Title: CerP 42:2

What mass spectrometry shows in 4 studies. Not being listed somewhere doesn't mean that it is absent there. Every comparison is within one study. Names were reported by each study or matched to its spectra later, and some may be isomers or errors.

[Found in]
* blood plasma (Homo sapiens) [2 studies]
* Huh-7 Lok cells (Homo sapiens) [1 study]
* skeletal muscle (Homo sapiens) [1 study]
* muscle (Homo sapiens) [1 study]
* kidney (Mus musculus) [1 study]